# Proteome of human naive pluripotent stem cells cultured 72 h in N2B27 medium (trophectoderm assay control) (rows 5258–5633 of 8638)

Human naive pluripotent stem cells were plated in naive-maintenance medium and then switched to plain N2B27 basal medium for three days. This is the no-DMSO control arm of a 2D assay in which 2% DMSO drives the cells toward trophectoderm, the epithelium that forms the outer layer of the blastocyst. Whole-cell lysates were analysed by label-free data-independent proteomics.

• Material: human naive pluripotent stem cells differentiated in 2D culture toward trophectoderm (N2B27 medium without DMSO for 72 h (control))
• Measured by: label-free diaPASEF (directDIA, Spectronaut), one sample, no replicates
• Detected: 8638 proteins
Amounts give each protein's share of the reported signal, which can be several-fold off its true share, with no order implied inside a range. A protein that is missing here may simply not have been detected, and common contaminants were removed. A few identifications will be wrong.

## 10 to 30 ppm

• ABHD6
• ABLIM1
• ADNP2
• AGFG2
• AGTPBP1
• AHDC1
• AJUBA
• AK6
• AKAP13
• ALKBH7
• AMBRA1
• AMMECR1
• ANKRD40
• APAF1
• ARAP3
• ARHGEF12
• ARL5B
• ASAP3
• ASPM
• ATAD5
• ATP13A2
• ATP13A3
• ATPAF2
• ATRN
• B3GAT3
• BBX
• BCAP29
• BCAR3
• BCL9
• BIN2
• BPHL
• BST2
• C18orf21
• C1orf198
• C9orf72
• CACUL1
• CAMKV
• CAND2
• CBX8
• CCDC127
• CCDC174
• CCDC8
• CCNC
• CCNL1
• CCNT2
• CCNY
• CDAN1
• CDC42BPG
• CDC7
• CDCA3
• CDR2L
• CDYL
• CEP135
• CEP192
• CEP97
• CETN3
• CHCHD1
• CHMP3
• CIC
• CLASRP
• CLCN5
• CLCN7
• CLDN7
• CLN6
• CNNM2
• CNOT4
• CNOT6
• COL18A1
• COL6A1
• COPZ1
• CRBN
• CRYM
• DAPK1
• DCAF10
• DCAF11
• DCAKD
• DDX28
• DGCR8
• DHDDS
• DHRS1
• DHX35
• DIPK2A
• DNAH10
• DNAJB14
• DNLZ
• DPY19L1
• DROSHA
• EIF4E3
• ELAC1
• ELMO3
• ELP4
• EML1
• ERBB3
• ERCC5
• ERCC6
• ERGIC2
• F8A1
• FADS1
• FAM118A
• FER
• FGD6
• FHL2
• FNDC3A
• FOXJ2
• FOXRED2
• FPGS
• FURIN
• FYCO1
• GABARAP
• GABPB1
• GAS7
• GATA6
• GCH1
• GCNT2
• GDE1
• GFM2
• GLT8D1
• GMEB2
• GNAO1
• GOLGA1
• GPALPP1
• GPR89A/GPR89B
• GPS2
• GRHL2
• GRK6
• GRN
• GUF1
• HAUS3
• HDAC6
• HIGD1A
• HLCS
• HMGN3
• HMGN5
• HOMER1
• HOOK2
• HPCAL1
• HPS5
• HROB
• HSDL1
• HUS1
• IFT25
• IL6ST
• IMPDH1
• INO80E
• INPP1
• IQGAP3
• IREB2
• ISCA1
• ISCA2
• ITPKC
• KDM1B
• KIAA0319L
• KIF1A
• KLHL11
• KLHL42
• KMT2C
• KMT2D
• L3MBTL3
• LAMA2
• LAMC2
• LIN9
• LMF2
• LRCH1
• LRIF1
• LYPD3
• MAD2L1BP
• MAN1A2
• MANBA
• MAP7D1
• MARCHF5
• MARF1
• MAST2
• MBD3L2B/MBD3L3/MBD3L2
• MCCC1
• MCRIP2
• MECP2
• METTL21A
• METTL25B
• METTL26
• METTL2A
• MEX3C
• MFSD4B
• MIB1
• MICB
• MIEF1
• MIEF2
• MINK1
• MIS18BP1
• MKRN1
• MMADHC
• MMGT1
• MMP15
• MOB3A
• MSI2
• MT-ND2
• MTERF4
• MTF2
• MTFR2
• MTHFR
• MTMR12
• MTRR
• MUL1
• MUTYH
• MYD88
• MYH11
• NAA80
• NAT14
• NCAPH2
• NDOR1
• NDUFAB1
• NEDD4
• NEFM
• NEK9
• NFYA
• NISCH
• NKIRAS2
• NOMO1
• NOTCH1
• NPIPB13/NPIPB5/NPIPB4/…
• NR2C2AP
• NRGN
• NSD3
• NSMCE2
• NSUN4
• NUB1
• ODF2
• OSBPL3
• OXNAD1
• PACS1
• PAFAH2
• PANK3
• PCBD1
• PCMTD2
• PDE4DIP
• PDPK1
• PDPK2P
• PDRG1
• PEDS1
• PEX3
• PEX6
• PFKFB3
• PHACTR4
• PHLDB1
• PHPT1
• PIMREG
• PKMYT1
• PLEKHA1
• PLEKHF2
• PNMA8A
• POGLUT1
• POLR2M
• PPP2R2D
• PPP2R3A
• PPP6R1
• PRKAB2
• PRKACA
• PRPF40B
• PRR14L
• PRR15
• PSMG4
• QSOX2
• RAB22A
• RAB24
• RAB33B
• RABGEF1
• RAPGEF1
• RBSN
• RC3H1
• RCBTB1
• RECQL5
• RETSAT
• RINT1
• RLF
• RNF187
• RNF31
• RNF34
• RNF5
• RP2
• RPAIN
• RPS6KB2
• RRN3
• RUSF1
• SAPCD2
• SARAF
• SECISBP2
• SEPTIN8
• SETMAR
• SH3BGRL2
• SH3D19
• SIPA1L2
• SLC11A2
• SLC12A9
• SLC16A10
• SLC20A1
• SLC33A1
• SLC7A2
• SLMAP
• SMG7
• SMIM12
• SMYD2
• SNRNP48
• SNX24
• SPATS2
• SPG21
• SPG7
• SPNS1
• SRI
• ST3GAL6
• ST6GAL1
• STK11IP
• STON2
• STX17
• STX4
• SYT2
• TAF1B
• TENT4B
• TERF2
• TFCP2L1
• THAP12
• THEM6
• TLK1
• TMEM147
• TMEM165
• TMEM237
• TMEM245
• TMEM256
• TMEM38B
• TMPPE
• TOMM22
• TPRN
• TRIM16
• TRIM2
• TRPT1
• TSC1
• TSPAN13
• TSPAN9
• TSSC4
• TTC39B
• TUBGCP5
• TVP23C/TVP23B
• TYW3
• UBAC1
• UBE2J1
• UBE2R2
• UBR3
• USF2
• VMA21
• VPS13B
• VPS13C
• VPS54
• VRK3
• WARS2
• WDR20
• WIPF3
• WNT3
• WNT5B
• WTIP
• YIF1A
• ZBTB11
• ZBTB9
• ZC3H8
• ZFAND1
• ZFYVE26
• ZFYVE9
• ZNF101
• ZNF143
• ZNF280C
• ZNF330
• ZNF384
• ZNF532
• ZNF574
• ZNF630
• ZNF639
• ZNF728
• ZWINT
• ZYG11A